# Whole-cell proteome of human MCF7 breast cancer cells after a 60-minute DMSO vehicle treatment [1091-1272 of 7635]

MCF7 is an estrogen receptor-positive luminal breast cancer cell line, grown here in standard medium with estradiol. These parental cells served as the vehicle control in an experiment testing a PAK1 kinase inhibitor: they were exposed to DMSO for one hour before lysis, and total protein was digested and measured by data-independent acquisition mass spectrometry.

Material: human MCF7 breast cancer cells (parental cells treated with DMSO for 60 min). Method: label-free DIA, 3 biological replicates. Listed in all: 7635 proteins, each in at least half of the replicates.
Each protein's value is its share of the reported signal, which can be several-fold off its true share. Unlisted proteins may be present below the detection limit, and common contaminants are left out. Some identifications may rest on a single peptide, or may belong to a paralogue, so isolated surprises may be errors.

{"rank": 1091, "gene": "TIAL1", "protein_name": "Nucleolysin TIAR", "abundance (%)": 0.014}
{"rank": 1092, "gene": "SRRT", "protein_name": "Serrate RNA effector molecule homolog", "abundance (%)": 0.014}
{"rank": 1093, "gene": "YKT6", "protein_name": "Synaptobrevin homolog YKT6", "abundance (%)": 0.014}
{"rank": 1094, "gene": "DNPH1", "protein_name": "5-hydroxymethyl-dUMP N-hydrolase", "abundance (%)": 0.014}
{"rank": 1095, "gene": "EFTUD2", "protein_name": "116 kDa U5 small nuclear ribonucleoprotein component", "abundance (%)": 0.014}
{"rank": 1096, "gene": "PES1", "protein_name": "Pescadillo homolog", "abundance (%)": 0.014}
{"rank": 1097, "gene": "MBOAT7", "protein_name": "Membrane-bound acylglycerophosphatidylinositol O-acyltransferase MBOAT7", "abundance (%)": 0.014}
{"rank": 1098, "gene": "UGGT1", "protein_name": "UDP-glucose:glycoprotein glucosyltransferase 1", "abundance (%)": 0.014}
{"rank": 1099, "gene": "CAPZA2", "protein_name": "F-actin-capping protein subunit alpha-2", "abundance (%)": 0.014}
{"rank": 1100, "gene": "TOMM34", "protein_name": "Mitochondrial import receptor subunit TOM34", "abundance (%)": 0.014}
{"rank": 1101, "gene": "SCCPDH", "protein_name": "Saccharopine dehydrogenase-like oxidoreductase", "abundance (%)": 0.014}
{"rank": 1102, "gene": "ATP6V0D1", "protein_name": "V-type proton ATPase subunit d 1", "abundance (%)": 0.014}
{"rank": 1103, "gene": "SF3A3", "protein_name": "Splicing factor 3A subunit 3", "abundance (%)": 0.014}
{"rank": 1104, "gene": "NUP210", "protein_name": "Nuclear pore membrane glycoprotein 210", "abundance (%)": 0.014}
{"rank": 1105, "gene": "CTPS2", "protein_name": "CTP synthase 2", "abundance (%)": 0.014}
{"rank": 1106, "gene": "ELAC2", "protein_name": "Zinc phosphodiesterase ELAC protein 2", "abundance (%)": 0.014}
{"rank": 1107, "gene": "PAPSS1", "protein_name": "Bifunctional 3'-phosphoadenosine 5'-phosphosulfate synthase 1", "abundance (%)": 0.014}
{"rank": 1108, "gene": "SCAMP3", "protein_name": "Secretory carrier-associated membrane protein 3", "abundance (%)": 0.014}
{"rank": 1109, "gene": "DDX18", "protein_name": "ATP-dependent RNA helicase DDX18", "abundance (%)": 0.014}
{"rank": 1110, "gene": "UBTF", "protein_name": "Nucleolar transcription factor 1", "abundance (%)": 0.014}
{"rank": 1111, "gene": "SAMM50", "protein_name": "Sorting and assembly machinery component 50 homolog", "abundance (%)": 0.014}
{"rank": 1112, "gene": "TOMM22", "protein_name": "Mitochondrial import receptor subunit TOM22 homolog", "abundance (%)": 0.014}
{"rank": 1113, "gene": "PSMD5", "protein_name": "26S proteasome non-ATPase regulatory subunit 5", "abundance (%)": 0.014}
{"rank": 1114, "gene": "TBCD", "protein_name": "Tubulin-specific chaperone D", "abundance (%)": 0.014}
{"rank": 1115, "gene": "CNOT1", "protein_name": "CCR4-NOT transcription complex subunit 1", "abundance (%)": 0.014}
{"rank": 1116, "gene": "DNMT1", "protein_name": "DNA (cytosine-5)-methyltransferase 1", "abundance (%)": 0.013}
{"rank": 1117, "gene": "VBP1", "protein_name": "Prefoldin subunit 3", "abundance (%)": 0.013}
{"rank": 1118, "gene": "TPD52L1", "protein_name": "Tumor protein D53", "abundance (%)": 0.013}
{"rank": 1119, "gene": "ITGA2", "protein_name": "Integrin alpha-2", "abundance (%)": 0.013}
{"rank": 1120, "gene": "PTGES2", "protein_name": "Prostaglandin E synthase 2", "abundance (%)": 0.013}
{"rank": 1121, "gene": "CCAR2", "protein_name": "Cell cycle and apoptosis regulator protein 2", "abundance (%)": 0.013}
{"rank": 1122, "gene": "MACROD1", "protein_name": "ADP-ribose glycohydrolase MACROD1", "abundance (%)": 0.013}
{"rank": 1123, "gene": "ERO1A", "protein_name": "ERO1-like protein alpha", "abundance (%)": 0.013}
{"rank": 1124, "gene": "CTNNBL1", "protein_name": "Beta-catenin-like protein 1", "abundance (%)": 0.013}
{"rank": 1125, "gene": "TCOF1", "protein_name": "Treacle protein", "abundance (%)": 0.013}
{"rank": 1126, "gene": "CLINT1", "protein_name": "Clathrin interactor 1", "abundance (%)": 0.013}
{"rank": 1127, "gene": "ANXA11", "protein_name": "Annexin A11", "abundance (%)": 0.013}
{"rank": 1128, "gene": "MRPS28", "protein_name": "Small ribosomal subunit protein bS1m", "abundance (%)": 0.013}
{"rank": 1129, "gene": "PGM2", "protein_name": "Phosphopentomutase", "abundance (%)": 0.013}
{"rank": 1130, "gene": "SUCLA2", "protein_name": "Succinate--CoA ligase [ADP-forming] subunit beta, mitochondrial", "abundance (%)": 0.013}
{"rank": 1131, "gene": "IDH3G", "protein_name": "Isocitrate dehydrogenase [NAD] subunit gamma, mitochondrial", "abundance (%)": 0.013}
{"rank": 1132, "gene": "ABCF2", "protein_name": "ATP-binding cassette sub-family F member 2", "abundance (%)": 0.013}
{"rank": 1133, "gene": "ME1", "protein_name": "NADP-dependent malic enzyme", "abundance (%)": 0.013}
{"rank": 1134, "gene": "IARS2", "protein_name": "Isoleucine--tRNA ligase, mitochondrial", "abundance (%)": 0.013}
{"rank": 1135, "gene": "PCYOX1", "protein_name": "Prenylcysteine oxidase 1", "abundance (%)": 0.013}
{"rank": 1136, "gene": "TK1", "protein_name": "Thymidine kinase, cytosolic", "abundance (%)": 0.013}
{"rank": 1137, "gene": "KPNA3", "protein_name": "Importin subunit alpha-4", "abundance (%)": 0.013}
{"rank": 1138, "gene": "RMND1", "protein_name": "Required for meiotic nuclear division protein 1 homolog", "abundance (%)": 0.013}
{"rank": 1139, "gene": "RO60", "protein_name": "RNA-binding protein RO60", "abundance (%)": 0.013}
{"rank": 1140, "gene": "RPL26", "protein_name": "Large ribosomal subunit protein uL24", "abundance (%)": 0.013}
{"rank": 1141, "gene": "LGALS1", "protein_name": "Galectin-1", "abundance (%)": 0.013}
{"rank": 1142, "gene": "SUCLG1", "protein_name": "Succinate--CoA ligase [ADP/GDP-forming] subunit alpha, mitochondrial", "abundance (%)": 0.013}
{"rank": 1143, "gene": "ISYNA1", "protein_name": "Inositol-3-phosphate synthase 1", "abundance (%)": 0.013}
{"rank": 1144, "gene": "DNAJC7", "protein_name": "DnaJ homolog subfamily C member 7", "abundance (%)": 0.013}
{"rank": 1145, "gene": "ZMPSTE24", "protein_name": "CAAX prenyl protease 1 homolog", "abundance (%)": 0.013}
{"rank": 1146, "gene": "TCERG1", "protein_name": "Transcription elongation regulator 1", "abundance (%)": 0.013}
{"rank": 1147, "gene": "EML4", "protein_name": "Echinoderm microtubule-associated protein-like 4", "abundance (%)": 0.013}
{"rank": 1148, "gene": "SELENOI", "protein_name": "Ethanolaminephosphotransferase 1", "abundance (%)": 0.013}
{"rank": 1149, "gene": "CORO1A", "protein_name": "Coronin-1A", "abundance (%)": 0.013}
{"rank": 1150, "gene": "TTC39A", "protein_name": "Tetratricopeptide repeat protein 39A", "abundance (%)": 0.013}
{"rank": 1151, "gene": "ATG3", "protein_name": "Ubiquitin-like-conjugating enzyme ATG3", "abundance (%)": 0.013}
{"rank": 1152, "gene": "TUBA1C", "protein_name": "Tubulin alpha-1C chain", "abundance (%)": 0.013}
{"rank": 1153, "gene": "EIF3K", "protein_name": "Eukaryotic translation initiation factor 3 subunit K", "abundance (%)": 0.013}
{"rank": 1154, "gene": "PKN2", "protein_name": "Serine/threonine-protein kinase N2", "abundance (%)": 0.013}
{"rank": 1155, "gene": "MRPL19", "protein_name": "Large ribosomal subunit protein bL19m", "abundance (%)": 0.013}
{"rank": 1156, "gene": "LSM6", "protein_name": "U6 snRNA-associated Sm-like protein LSm6", "abundance (%)": 0.013}
{"rank": 1157, "gene": "NCBP1", "protein_name": "Nuclear cap-binding protein subunit 1", "abundance (%)": 0.013}
{"rank": 1158, "gene": "HDHD5", "protein_name": "Haloacid dehalogenase-like hydrolase domain-containing 5", "abundance (%)": 0.013}
{"rank": 1159, "gene": "NLN", "protein_name": "Neurolysin, mitochondrial", "abundance (%)": 0.013}
{"rank": 1160, "gene": "SGPL1", "protein_name": "Sphingosine-1-phosphate lyase 1", "abundance (%)": 0.013}
{"rank": 1161, "gene": "PMPCA", "protein_name": "Mitochondrial-processing peptidase subunit alpha", "abundance (%)": 0.013}
{"rank": 1162, "gene": "RHOA", "protein_name": "Transforming protein RhoA", "abundance (%)": 0.013}
{"rank": 1163, "gene": "USO1", "protein_name": "General vesicular transport factor p115", "abundance (%)": 0.013}
{"rank": 1164, "gene": "PCYT2", "protein_name": "Ethanolamine-phosphate cytidylyltransferase", "abundance (%)": 0.013}
{"rank": 1165, "gene": "PTMS", "protein_name": "Parathymosin", "abundance (%)": 0.013}
{"rank": 1166, "gene": "BRD3", "protein_name": "Bromodomain-containing protein 3", "abundance (%)": 0.013}
{"rank": 1167, "gene": "HAGH", "protein_name": "Hydroxyacylglutathione hydrolase, mitochondrial", "abundance (%)": 0.013}
{"rank": 1168, "gene": "CSNK1A1", "protein_name": "Casein kinase I isoform alpha", "abundance (%)": 0.013}
{"rank": 1169, "gene": "HPDL", "protein_name": "4-hydroxyphenylpyruvate dioxygenase-like protein", "abundance (%)": 0.013}
{"rank": 1170, "gene": "PITRM1", "protein_name": "Presequence protease, mitochondrial", "abundance (%)": 0.013}
{"rank": 1171, "gene": "RPL39/RPL39P5", "protein_name": "Large ribosomal subunit protein eL39", "abundance (%)": 0.013}
{"rank": 1172, "gene": "GMPPB", "protein_name": "Mannose-1-phosphate guanylyltransferase catalytic subunit beta", "abundance (%)": 0.013}
{"rank": 1173, "gene": "USP10", "protein_name": "Ubiquitin carboxyl-terminal hydrolase 10", "abundance (%)": 0.013}
{"rank": 1174, "gene": "HSPBP1", "protein_name": "Hsp70-binding protein 1", "abundance (%)": 0.013}
{"rank": 1175, "gene": "L1RE1", "protein_name": "LINE-1 retrotransposable element ORF1 protein", "abundance (%)": 0.013}
{"rank": 1176, "gene": "RPA3", "protein_name": "Replication protein A 14 kDa subunit", "abundance (%)": 0.013}
{"rank": 1177, "gene": "BRI3BP", "protein_name": "BRI3-binding protein", "abundance (%)": 0.013}
{"rank": 1178, "gene": "CTSB", "protein_name": "Cathepsin B", "abundance (%)": 0.013}
{"rank": 1179, "gene": "CA2", "protein_name": "Carbonic anhydrase 2", "abundance (%)": 0.013}
{"rank": 1180, "gene": "ARPC5L", "protein_name": "Actin-related protein 2/3 complex subunit 5-like protein", "abundance (%)": 0.013}
{"rank": 1181, "gene": "BLMH", "protein_name": "Bleomycin hydrolase", "abundance (%)": 0.013}
{"rank": 1182, "gene": "PPP4C", "protein_name": "Serine/threonine-protein phosphatase 4 catalytic subunit", "abundance (%)": 0.013}
{"rank": 1183, "gene": "ACIN1", "protein_name": "Apoptotic chromatin condensation inducer in the nucleus", "abundance (%)": 0.013}
{"rank": 1184, "gene": "CYB5R1", "protein_name": "NADH-cytochrome b5 reductase 1", "abundance (%)": 0.013}
{"rank": 1185, "gene": "FIS1", "protein_name": "Mitochondrial fission 1 protein", "abundance (%)": 0.013}
{"rank": 1186, "gene": "RABGGTA", "protein_name": "Geranylgeranyl transferase type-2 subunit alpha", "abundance (%)": 0.013}
{"rank": 1187, "gene": "FBXO22", "protein_name": "F-box only protein 22", "abundance (%)": 0.013}
{"rank": 1188, "gene": "EIF2B1", "protein_name": "Translation initiation factor eIF2B subunit alpha", "abundance (%)": 0.013}
{"rank": 1189, "gene": "NTMT1", "protein_name": "N-terminal Xaa-Pro-Lys N-methyltransferase 1", "abundance (%)": 0.013}
{"rank": 1190, "gene": "TACSTD2", "protein_name": "Tumor-associated calcium signal transducer 2", "abundance (%)": 0.012}
{"rank": 1191, "gene": "HNRNPUL1", "protein_name": "Heterogeneous nuclear ribonucleoprotein U-like protein 1", "abundance (%)": 0.012}
{"rank": 1192, "gene": "MRPS22", "protein_name": "Small ribosomal subunit protein mS22", "abundance (%)": 0.012}
{"rank": 1193, "gene": "PDCD10", "protein_name": "Programmed cell death protein 10", "abundance (%)": 0.012}
{"rank": 1194, "gene": "FBP2", "protein_name": "Fructose-1,6-bisphosphatase isozyme 2", "abundance (%)": 0.012}
{"rank": 1195, "gene": "LNPEP", "protein_name": "Leucyl-cystinyl aminopeptidase", "abundance (%)": 0.012}
{"rank": 1196, "gene": "H2AC21", "protein_name": "Histone H2A type 2-B", "abundance (%)": 0.012}
{"rank": 1197, "gene": "L2HGDH", "protein_name": "L-2-hydroxyglutarate dehydrogenase, mitochondrial", "abundance (%)": 0.012}
{"rank": 1198, "gene": "TMED5", "protein_name": "Transmembrane emp24 domain-containing protein 5", "abundance (%)": 0.012}
{"rank": 1199, "gene": "AK1", "protein_name": "Adenylate kinase isoenzyme 1", "abundance (%)": 0.012}
{"rank": 1200, "gene": "UBAP2L", "protein_name": "Ubiquitin-associated protein 2-like", "abundance (%)": 0.012}
{"rank": 1201, "gene": "SAMHD1", "protein_name": "Deoxynucleoside triphosphate triphosphohydrolase SAMHD1", "abundance (%)": 0.012}
{"rank": 1202, "gene": "PRKCI", "protein_name": "Protein kinase C iota type", "abundance (%)": 0.012}
{"rank": 1203, "gene": "PDE12", "protein_name": "2',5'-phosphodiesterase 12", "abundance (%)": 0.012}
{"rank": 1204, "gene": "CHMP4B", "protein_name": "Charged multivesicular body protein 4b", "abundance (%)": 0.012}
{"rank": 1205, "gene": "CPSF1", "protein_name": "Cleavage and polyadenylation specificity factor subunit 1", "abundance (%)": 0.012}
{"rank": 1206, "gene": "MAP4", "protein_name": "Microtubule-associated protein 4", "abundance (%)": 0.012}
{"rank": 1207, "gene": "SNX5", "protein_name": "Sorting nexin-5", "abundance (%)": 0.012}
{"rank": 1208, "gene": "MAD2L1", "protein_name": "Mitotic spindle assembly checkpoint protein MAD2A", "abundance (%)": 0.012}
{"rank": 1209, "gene": "SLC7A1", "protein_name": "High affinity cationic amino acid transporter 1", "abundance (%)": 0.012}
{"rank": 1210, "gene": "HSDL1", "protein_name": "Inactive hydroxysteroid dehydrogenase-like protein 1", "abundance (%)": 0.012}
{"rank": 1211, "gene": "PQBP1", "protein_name": "Polyglutamine-binding protein 1", "abundance (%)": 0.012}
{"rank": 1212, "gene": "RAB2A", "protein_name": "Ras-related protein Rab-2A", "abundance (%)": 0.012}
{"rank": 1213, "gene": "RALA", "protein_name": "Ras-related protein Ral-A", "abundance (%)": 0.012}
{"rank": 1214, "gene": "POLR1C", "protein_name": "DNA-directed RNA polymerases I and III subunit RPAC1", "abundance (%)": 0.012}
{"rank": 1215, "gene": "MTCL2", "protein_name": "Microtubule cross-linking factor 2", "abundance (%)": 0.012}
{"rank": 1216, "gene": "NOP9", "protein_name": "Nucleolar protein 9", "abundance (%)": 0.012}
{"rank": 1217, "gene": "NSDHL", "protein_name": "Sterol-4-alpha-carboxylate 3-dehydrogenase, decarboxylating", "abundance (%)": 0.012}
{"rank": 1218, "gene": "CRK", "protein_name": "Adapter molecule crk", "abundance (%)": 0.012}
{"rank": 1219, "gene": "PURB", "protein_name": "Transcriptional regulator protein Pur-beta", "abundance (%)": 0.012}
{"rank": 1220, "gene": "PUS1", "protein_name": "Pseudouridylate synthase 1 homolog", "abundance (%)": 0.012}
{"rank": 1221, "gene": "MZT2B", "protein_name": "Mitotic-spindle organizing protein 2B", "abundance (%)": 0.012}
{"rank": 1222, "gene": "USP39", "protein_name": "Ubiquitin carboxyl-terminal hydrolase 39", "abundance (%)": 0.012}
{"rank": 1223, "gene": "ARFGAP1", "protein_name": "ADP-ribosylation factor GTPase-activating protein 1", "abundance (%)": 0.012}
{"rank": 1224, "gene": "CCDC6", "protein_name": "Coiled-coil domain-containing protein 6", "abundance (%)": 0.012}
{"rank": 1225, "gene": "PFAS", "protein_name": "Phosphoribosylformylglycinamidine synthase", "abundance (%)": 0.012}
{"rank": 1226, "gene": "GNPDA1", "protein_name": "Glucosamine-6-phosphate deaminase 1", "abundance (%)": 0.012}
{"rank": 1227, "gene": "NDUFA8", "protein_name": "NADH dehydrogenase [ubiquinone] 1 alpha subcomplex subunit 8", "abundance (%)": 0.012}
{"rank": 1228, "gene": "SNX12", "protein_name": "Sorting nexin-12", "abundance (%)": 0.012}
{"rank": 1229, "gene": "VMP1", "protein_name": "Vacuole membrane protein 1", "abundance (%)": 0.012}
{"rank": 1230, "gene": "UBE2V2", "protein_name": "Ubiquitin-conjugating enzyme E2 variant 2", "abundance (%)": 0.012}
{"rank": 1231, "gene": "SMARCA5", "protein_name": "SWI/SNF-related matrix-associated actin-dependent regulator of chromatin subfamily A member 5", "abundance (%)": 0.012}
{"rank": 1232, "gene": "THBS1", "protein_name": "Thrombospondin-1", "abundance (%)": 0.012}
{"rank": 1233, "gene": "DRG2", "protein_name": "Developmentally-regulated GTP-binding protein 2", "abundance (%)": 0.012}
{"rank": 1234, "gene": "NDUFA9", "protein_name": "NADH dehydrogenase [ubiquinone] 1 alpha subcomplex subunit 9, mitochondrial", "abundance (%)": 0.012}
{"rank": 1235, "gene": "NOP58", "protein_name": "Nucleolar protein 58", "abundance (%)": 0.012}
{"rank": 1236, "gene": "KPNA6", "protein_name": "Importin subunit alpha-7", "abundance (%)": 0.012}
{"rank": 1237, "gene": "SUPT6H", "protein_name": "Transcription elongation factor SPT6", "abundance (%)": 0.012}
{"rank": 1238, "gene": "CDC5L", "protein_name": "Cell division cycle 5-like protein", "abundance (%)": 0.012}
{"rank": 1239, "gene": "PPAT", "protein_name": "Amidophosphoribosyltransferase", "abundance (%)": 0.012}
{"rank": 1240, "gene": "COTL1", "protein_name": "Coactosin-like protein", "abundance (%)": 0.012}
{"rank": 1241, "gene": "KIFBP", "protein_name": "KIF-binding protein", "abundance (%)": 0.012}
{"rank": 1242, "gene": "NRAS", "protein_name": "GTPase NRas", "abundance (%)": 0.012}
{"rank": 1243, "gene": "TIGAR", "protein_name": "Fructose-2,6-bisphosphatase TIGAR", "abundance (%)": 0.012}
{"rank": 1244, "gene": "HNRNPR", "protein_name": "Heterogeneous nuclear ribonucleoprotein R", "abundance (%)": 0.012}
{"rank": 1245, "gene": "NUDCD2", "protein_name": "NudC domain-containing protein 2", "abundance (%)": 0.012}
{"rank": 1246, "gene": "WDR18", "protein_name": "WD repeat-containing protein 18", "abundance (%)": 0.012}
{"rank": 1247, "gene": "EHD4", "protein_name": "EH domain-containing protein 4", "abundance (%)": 0.012}
{"rank": 1248, "gene": "DDX54", "protein_name": "ATP-dependent RNA helicase DDX54", "abundance (%)": 0.012}
{"rank": 1249, "gene": "SLC35B2", "protein_name": "Adenosine 3'-phospho 5'-phosphosulfate transporter 1", "abundance (%)": 0.012}
{"rank": 1250, "gene": "NAP1L4", "protein_name": "Nucleosome assembly protein 1-like 4", "abundance (%)": 0.012}
{"rank": 1251, "gene": "TST", "protein_name": "Thiosulfate sulfurtransferase", "abundance (%)": 0.012}
{"rank": 1252, "gene": "TOMM70", "protein_name": "Mitochondrial import receptor subunit TOM70", "abundance (%)": 0.012}
{"rank": 1253, "gene": "AP3D1", "protein_name": "AP-3 complex subunit delta-1", "abundance (%)": 0.012}
{"rank": 1254, "gene": "MYH10", "protein_name": "Myosin-10", "abundance (%)": 0.012}
{"rank": 1255, "gene": "SEC23A", "protein_name": "Protein transport protein Sec23A", "abundance (%)": 0.012}
{"rank": 1256, "gene": "UBA6", "protein_name": "Ubiquitin-like modifier-activating enzyme 6", "abundance (%)": 0.012}
{"rank": 1257, "gene": "OXA1L", "protein_name": "Mitochondrial inner membrane protein OXA1L", "abundance (%)": 0.012}
{"rank": 1258, "gene": "VPS53", "protein_name": "Vacuolar protein sorting-associated protein 53 homolog", "abundance (%)": 0.012}
{"rank": 1259, "gene": "NCOR2", "protein_name": "Nuclear receptor corepressor 2", "abundance (%)": 0.012}
{"rank": 1260, "gene": "RTRAF", "protein_name": "RNA transcription, translation and transport factor protein", "abundance (%)": 0.012}
{"rank": 1261, "gene": "ATP5MK", "protein_name": "ATP synthase F(0) complex subunit k, mitochondrial", "abundance (%)": 0.012}
{"rank": 1262, "gene": "MRPL46", "protein_name": "Large ribosomal subunit protein mL46", "abundance (%)": 0.012}
{"rank": 1263, "gene": "TWF1", "protein_name": "Twinfilin-1", "abundance (%)": 0.012}
{"rank": 1264, "gene": "HSPA14", "protein_name": "Heat shock 70 kDa protein 14", "abundance (%)": 0.012}
{"rank": 1265, "gene": "HNRNPDL", "protein_name": "Heterogeneous nuclear ribonucleoprotein D-like", "abundance (%)": 0.011}
{"rank": 1266, "gene": "PPP5C", "protein_name": "Serine/threonine-protein phosphatase 5", "abundance (%)": 0.011}
{"rank": 1267, "gene": "ATP6V1B2", "protein_name": "V-type proton ATPase subunit B, brain isoform", "abundance (%)": 0.011}
{"rank": 1268, "gene": "FXR1", "protein_name": "RNA-binding protein FXR1", "abundance (%)": 0.011}
{"rank": 1269, "gene": "HIBCH", "protein_name": "3-hydroxyisobutyryl-CoA hydrolase, mitochondrial", "abundance (%)": 0.011}
{"rank": 1270, "gene": "HNMT", "protein_name": "Histamine N-methyltransferase", "abundance (%)": 0.011}
{"rank": 1271, "gene": "CCAR1", "protein_name": "Cell division cycle and apoptosis regulator protein 1", "abundance (%)": 0.011}
{"rank": 1272, "gene": "GLG1", "protein_name": "Golgi apparatus protein 1", "abundance (%)": 0.011}